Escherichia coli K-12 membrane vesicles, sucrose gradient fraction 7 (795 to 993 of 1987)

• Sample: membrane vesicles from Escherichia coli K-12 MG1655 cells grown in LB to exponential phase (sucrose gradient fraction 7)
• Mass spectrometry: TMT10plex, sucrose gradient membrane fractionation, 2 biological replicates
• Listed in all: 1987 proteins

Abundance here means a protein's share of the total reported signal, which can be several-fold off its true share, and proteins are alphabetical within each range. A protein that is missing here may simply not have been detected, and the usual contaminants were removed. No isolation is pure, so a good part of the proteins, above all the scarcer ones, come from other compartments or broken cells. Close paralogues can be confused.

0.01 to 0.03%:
aaeA (p-hydroxybenzoic acid efflux pump subunit AaeA) [P46482]: usual location: cell inner membrane; acuI (Probable acrylyl-CoA reductase AcuI) [P26646]: usual location: cytoplasm; add (Adenosine deaminase) [P22333]; aldA (Lactaldehyde dehydrogenase) [P25553]; aldB (Aldehyde dehydrogenase B) [P37685]; ampG (Anhydromuropeptide permease) [P0AE16]: usual location: cell inner membrane; aroB (3-dehydroquinate synthase) [P07639]: usual location: cytoplasm; aroP (Aromatic amino acid transport protein AroP) [P15993]: usual location: cell inner membrane; basS (Sensor protein BasS) [P30844]: usual location: cell inner membrane; bcsE (Cyclic di-GMP binding protein BcsE) [P37657]; bepA (Beta-barrel assembly-enhancing protease) [P66948]: usual location: periplasm; birA (Bifunctional ligase/repressor BirA) [P06709]; btsR (Transcriptional regulatory protein BtsR) [P0AFT5]; cadB (Cadaverine/lysine antiporter) [P0AAE8]: usual location: cell inner membrane; cfa (Cyclopropane-fatty-acyl-phospholipid synthase) [P0A9H7]: usual location: cytoplasm; cmk (Cytidylate kinase) [P0A6I0]: usual location: cytoplasm; cmoA (Carboxy-S-adenosyl-L-methionine synthase) [P76290]; coaBC (Coenzyme A biosynthesis bifunctional protein CoaBC) [P0ABQ0]; cpoB (Cell division coordinator CpoB) [P45955]: usual location: periplasm.
cpxR (Transcriptional regulatory protein CpxR) [P0AE88]: usual location: cytoplasm; cra (Catabolite repressor/activator) [P0ACP1]; creA (Protein CreA) [P0AE91]; creC (Sensor protein CreC) [P08401]: usual location: cell inner membrane; cysG (Siroheme synthase) [P0AEA8]; cysS (Cysteine--tRNA ligase) [P21888]: usual location: cytoplasm; dapD (2,3,4,5-tetrahydropyridine-2,6-dicarboxylate N-succinyltransferase) [P0A9D8]: usual location: cytoplasm; dauA (C4-dicarboxylic acid transporter DauA) [P0AFR2]: usual location: cell inner membrane; ddlA (D-alanine--D-alanine ligase A) [P0A6J8]: usual location: cytoplasm; deoC (Deoxyribose-phosphate aldolase) [P0A6L0]: usual location: cytoplasm; deoD (Purine nucleoside phosphorylase DeoD-type) [P0ABP8]; dgkA (Diacylglycerol kinase) [P0ABN1]: usual location: cell inner membrane; dhaM (PEP-dependent dihydroxyacetone kinase, phosphoryl donor subunit DhaM) [P37349]; dinF (DNA damage-inducible protein F) [P28303]: usual location: cell inner membrane; dppA (Dipeptide-binding protein) [P23847]: usual location: periplasm; dppC (Dipeptide transport system permease protein DppC) [P0AEG1]: usual location: cell inner membrane; dsbE (Thiol:disulfide interchange protein DsbE) [P0AA86]: usual location: cell inner membrane; efp (Elongation factor P) [P0A6N4]: usual location: cytoplasm; erfK (Probable L,D-transpeptidase ErfK/SrfK) [P39176]: usual location: periplasm.
exbD (Biopolymer transport protein ExbD) [P0ABV2]: usual location: cell inner membrane; fabH (Beta-ketoacyl-[acyl-carrier-protein] synthase III) [P0A6R0]: usual location: cytoplasm; fadB (Fatty acid oxidation complex subunit alpha) [P21177]; fadD (Long-chain-fatty-acid--CoA ligase) [P69451]: usual location: cell membrane; fadR (Fatty acid metabolism regulator protein) [P0A8V6]: usual location: cytoplasm; fdnI (Formate dehydrogenase, nitrate-inducible, cytochrome b556(Fdn) subunit) [P0AEK7]: usual location: cell inner membrane; fdoI (Formate dehydrogenase, cytochrome b556(fdo) subunit) [P0AEL0]: usual location: cell inner membrane; fecE (Fe(3+) dicitrate transport ATP-binding protein FecE) [P15031]: usual location: cell inner membrane; fetB (Probable iron export permease protein FetB) [P77307]: usual location: cell inner membrane; fhuC (Iron(3+)-hydroxamate import ATP-binding protein FhuC) [P07821]: usual location: cell inner membrane; flgH (Flagellar L-ring protein) [P0A6S0]: usual location: cell outer membrane and bacterial flagellum basal body; fliM (Flagellar motor switch protein FliM) [P06974]: usual location: cell inner membrane and bacterial flagellum basal body; fxsA (UPF0716 protein FxsA) [P37147]: usual location: cell inner membrane; galP (Galactose-proton symporter) [P0AEP1]: usual location: cell inner membrane; gfcD (Uncharacterized lipoprotein GfcD) [P75882]: usual location: cell membrane; gfcE (Putative polysaccharide export protein GfcE) [P0A932]: usual location: cell outer membrane; glgA (Glycogen synthase) [P0A6U8]; glgP (Glycogen phosphorylase) [P0AC86]; glmU (Bifunctional protein GlmU) [P0ACC7]: usual location: cytoplasm.
glnL (Sensory histidine kinase/phosphatase NtrB) [P0AFB5]: usual location: cytoplasm; glnS (Glutamine--tRNA ligase) [P00962]: usual location: cytoplasm; glpF (Glycerol uptake facilitator protein) [P0AER0]: usual location: cell inner membrane; glpQ (Glycerophosphodiester phosphodiesterase, periplasmic) [P09394]: usual location: periplasm; glyA (Serine hydroxymethyltransferase) [P0A825]: usual location: cytoplasm; guaB (Inosine-5'-monophosphate dehydrogenase) [P0ADG7]; guaC (GMP reductase) [P60560]; hdeD (Protein HdeD) [P0AET5]: usual location: cell inner membrane; hemH (Ferrochelatase) [P23871]: usual location: cytoplasm; hemW (Heme chaperone HemW) [P52062]: usual location: cytoplasm; hexR (HTH-type transcriptional regulator HexR) [P46118]; hisG (ATP phosphoribosyltransferase) [P60757]: usual location: cytoplasm; hns (DNA-binding protein H-NS) [P0ACF8]: usual location: cytoplasm and nucleoid; ibpA (Small heat shock protein IbpA) [P0C054]: usual location: cytoplasm; ilvA (L-threonine dehydratase biosynthetic IlvA) [P04968]; inaA (Protein InaA) [P27294]; insH1 (Transposase InsH for insertion sequence element IS5A) [P0CE49]; ispH (4-hydroxy-3-methylbut-2-enyl diphosphate reductase) [P62623]; ivy (Inhibitor of vertebrate lysozyme) [P0AD59]: usual location: periplasm.
kdgK (2-dehydro-3-deoxygluconokinase) [P37647]; lptC (Lipopolysaccharide export system protein LptC) [P0ADV9]: usual location: cell inner membrane; lptM (LPS-assembly lipoprotein LptM) [P0ADN6]: usual location: cell outer membrane; lpxC (UDP-3-O-acyl-N-acetylglucosamine deacetylase) [P0A725]; lrp (Leucine-responsive regulatory protein) [P0ACJ0]; lysP (Lysine-specific permease LysP) [P25737]: usual location: cell inner membrane; maeA (NAD-dependent malic enzyme) [P26616]; malQ (4-alpha-glucanotransferase) [P15977]: usual location: cytoplasm; map (Methionine aminopeptidase) [P0AE18]; mdlB (Multidrug resistance-like ATP-binding protein MdlB) [P0AAG5]: usual location: cell inner membrane; mdtB (Multidrug resistance protein MdtB) [P76398]: usual location: cell inner membrane; menA (1,4-dihydroxy-2-naphthoate octaprenyltransferase) [P32166]: usual location: cell inner membrane; mepM (Murein DD-endopeptidase MepM) [P0AFS9]: usual location: cell inner membrane; metH (Methionine synthase) [P13009]; moaA (GTP 3',8-cyclase) [P30745]; modC (Molybdenum import ATP-binding protein ModC) [P09833]: usual location: cell inner membrane; modF (ABC transporter ATP-binding protein ModF) [P31060]: usual location: cell inner membrane; murI (Glutamate racemase) [P22634]; murP (PTS system N-acetylmuramic acid-specific EIIBC component) [P77272]: usual location: cell inner membrane.
mutL (DNA mismatch repair protein MutL) [P23367]; nadC (Nicotinate-nucleotide pyrophosphorylase [carboxylating]) [P30011]; nagD (Ribonucleotide monophosphatase NagD) [P0AF24]; nhaA (Na(+)/H(+) antiporter NhaA) [P13738]: usual location: cell inner membrane; nirC (Nitrite transporter NirC) [P0AC26]: usual location: cell inner membrane; nlpC (Probable endopeptidase NlpC) [P23898]: usual location: cell membrane; nuoJ (NADH-quinone oxidoreductase subunit J) [P0AFE0]: usual location: cell inner membrane; nuoM (NADH-quinone oxidoreductase subunit M) [P0AFE8]: usual location: cell inner membrane; panC (Pantothenate synthetase) [P31663]: usual location: cytoplasm; panF (Sodium/pantothenate symporter) [P16256]: usual location: cell inner membrane; pdeB (Probable cyclic di-GMP phosphodiesterase PdeB) [P77473]: usual location: cell inner membrane; pgpC (Phosphatidylglycerophosphatase C) [P0AD42]: usual location: cell inner membrane; pheS (Phenylalanine--tRNA ligase alpha subunit) [P08312]: usual location: cytoplasm; phoR (Phosphate regulon sensor protein PhoR) [P08400]: usual location: cell inner membrane; pldB (Lysophospholipase L2) [P07000]: usual location: cell inner membrane; pliG (Inhibitor of g-type lysozyme) [P76002]: usual location: periplasm; plsX (Phosphate acyltransferase) [P27247]: usual location: cytoplasm; poxB (Pyruvate dehydrogenase [ubiquinone]) [P07003]: usual location: cell inner membrane; prfB (Peptide chain release factor RF2) [P07012]: usual location: cytoplasm.
proQ (RNA chaperone ProQ) [P45577]: usual location: cytoplasm; prs (Ribose-phosphate pyrophosphokinase) [P0A717]: usual location: cytoplasm; pspA (Phage shock protein A) [P0AFM6]: usual location: cytoplasm and cell inner membrane; pspC (Phage shock protein C) [P0AFN2]: usual location: cell inner membrane; pstA (Phosphate transport system permease protein PstA) [P07654]: usual location: cell inner membrane; pstS (Phosphate-binding protein PstS) [P0AG82]: usual location: periplasm; pth (Peptidyl-tRNA hydrolase) [P0A7D1]: usual location: cytoplasm; purC (Phosphoribosylaminoimidazole-succinocarboxamide synthase) [P0A7D7]; pykF (Pyruvate kinase I) [P0AD61]; queA (S-adenosylmethionine:tRNA ribosyltransferase-isomerase) [P0A7F9]: usual location: cytoplasm; radA (DNA repair protein RadA) [P24554]; rarA (Replication-associated recombination protein A) [P0AAZ4]; rfbB (dTDP-glucose 4,6-dehydratase 1) [P37759]; rfbD (dTDP-4-dehydrorhamnose reductase) [P37760]; rlhA (23S rRNA 5-hydroxycytidine C2501 synthase) [P76104]; rnc (Ribonuclease 3) [P0A7Y0]: usual location: cytoplasm; rob (Right origin-binding protein) [P0ACI0]; rph (Truncated inactive ribonuclease PH) [P0CG19]; rpmF (Large ribosomal subunit protein bL32) [P0A7N4].
rpmJ (Large ribosomal subunit protein bL36A) [P0A7Q6]; rpsP (Small ribosomal subunit protein bS16) [P0A7T3]; rpsS (Small ribosomal subunit protein uS19) [P0A7U3]; rsmG (Ribosomal RNA small subunit methyltransferase G) [P0A6U5]: usual location: cytoplasm; rstA (Transcriptional regulatory protein RstA) [P52108]: usual location: cytoplasm; rsxG (Ion-translocating oxidoreductase complex subunit G) [P77285]: usual location: cell inner membrane; ruvB (Holliday junction branch migration complex subunit RuvB) [P0A812]: usual location: cytoplasm; sapC (Putrescine export system permease protein SapC) [P0AGH5]: usual location: cell inner membrane; sbcC (Nuclease SbcCD subunit C) [P13458]; sdhD (Succinate dehydrogenase hydrophobic membrane anchor subunit) [P0AC44]: usual location: cell inner membrane; selB (Selenocysteine-specific elongation factor) [P14081]: usual location: cytoplasm; serB (Phosphoserine phosphatase) [P0AGB0]; tatE (Sec-independent protein translocase protein TatE) [P0A843]: usual location: cell inner membrane; tdh (L-threonine 3-dehydrogenase) [P07913]: usual location: cytoplasm; tehB (Tellurite methyltransferase) [P25397]: usual location: cytoplasm; thiQ (Thiamine import ATP-binding protein ThiQ) [P31548]: usual location: cell inner membrane; thyA (Thymidylate synthase) [P0A884]: usual location: cytoplasm; tmk (Thymidylate kinase) [P0A720]; treC (Trehalose-6-phosphate hydrolase) [P28904]: usual location: cytoplasm.
udk (Uridine kinase) [P0A8F4]: usual location: cytoplasm; ugpC (sn-glycerol-3-phosphate import ATP-binding protein UgpC) [P10907]: usual location: cell inner membrane; uppP (Undecaprenyl-diphosphatase) [P60932]: usual location: cell inner membrane; uraA (Uracil permease) [P0AGM7]: usual location: cell inner membrane; uvrD (DNA helicase II) [P03018]; waaF (Lipopolysaccharide heptosyltransferase 2) [P37692]; waaL (O-antigen ligase) [P27243]: usual location: cell inner membrane; wrbA (NAD(P)H dehydrogenase (quinone)) [P0A8G6]; xseA (Exodeoxyribonuclease 7 large subunit) [P04994]: usual location: cytoplasm; yaeH (UPF0325 protein YaeH) [P62768]; yagU (Inner membrane protein YagU) [P0AAA1]: usual location: cell inner membrane; yajO (1-deoxyxylulose-5-phosphate synthase YajO) [P77735]; ybaK (Cys-tRNA(Pro)/Cys-tRNA(Cys) deacylase YbaK) [P0AAR3]: usual location: cytoplasm; ybbP (Uncharacterized ABC transporter permease YbbP) [P77504]: usual location: cell membrane; ybhK (Putative gluconeogenesis factor) [P75767]: usual location: cytoplasm; ybjS (Uncharacterized protein YbjS) [P75821]; ybjT (Putative NAD(P)-binding protein YbjT) [P75822]: usual location: cell inner membrane; ycaM (Inner membrane transporter YcaM) [P75835]: usual location: cell inner membrane; yccA (Modulator of FtsH protease YccA) [P0AAC6]: usual location: cell inner membrane.
yceB (Uncharacterized lipoprotein YceB) [P0AB26]: usual location: cell membrane; ycfP (UPF0227 protein YcfP) [P0A8E1]; yciC (UPF0259 membrane protein YciC) [P21365]: usual location: cell inner membrane; yciO (Uncharacterized protein YciO) [P0AFR4]; ycjF (UPF0283 membrane protein YcjF) [P0A8R7]: usual location: cell inner membrane; ycjX (Ras-like GTPase YcjX) [P76046]; ydjY (Uncharacterized protein YdjY) [P76220]; yedS (Putative outer membrane protein YedS) [P76335]: usual location: cell outer membrane; yeeA (Inner membrane protein YeeA) [P33011]: usual location: cell inner membrane; yegR (Uncharacterized protein YegR) [P76406]; yeiR (Zinc chaperone YeiR) [P33030]; yejK (Nucleoid-associated protein YejK) [P33920]: usual location: cytoplasm and nucleoid; yfaY (NMN amidohydrolase-like protein YfaY) [P77808]; yfjW (Uncharacterized protein YfjW) [P52138]: usual location: cell membrane; ygdI (Uncharacterized lipoprotein YgdI) [P65292]: usual location: cell membrane; ygiC (Putative acid--amine ligase YgiC) [P0ADT5]; ygiF (Inorganic triphosphatase) [P30871]; ygjP (UTP pyrophosphatase) [P42597]; yhfK (Uncharacterized protein YhfK) [P45537]: usual location: cell membrane.
yhgE (Uncharacterized protein YhgE) [P45804]: usual location: cell membrane; yidQ (Uncharacterized protein YidQ) [P0ADM4]; yjeI (Uncharacterized protein YjeI) [P0AF70]; yjiN (Uncharacterized protein YjiN) [P39385]: usual location: cell membrane; ynfC (UPF0257 lipoprotein YnfC) [P67553]: usual location: cell membrane; ynhG (Probable L,D-transpeptidase YnhG) [P76193]: usual location: periplasm; yqjE (Inner membrane protein YqjE) [P64585]: usual location: cell inner membrane; yrbL (Uncharacterized protein YrbL) [P64610]; ytjB (Probable inner membrane protein Smp) [P0AGC7]: usual location: cell inner membrane.